**NUDC – Nuclear distribution C, dynein complex regulator in Chlorocebus sabaeus**

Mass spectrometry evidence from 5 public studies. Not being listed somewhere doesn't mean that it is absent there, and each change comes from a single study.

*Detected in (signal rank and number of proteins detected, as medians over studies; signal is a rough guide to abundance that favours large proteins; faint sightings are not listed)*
• COS-7 cells [#230 of 7900 (1 study)]
• Vero E6 cells (Chlorocebus sabaeus with Severe acute respiratory syndrome coronavirus 2) [#590 of 4300 (4 studies, 270 to 1500)]
• Vero E6 cells [#1100 of 5100 (2 studies, 550 to 1600)]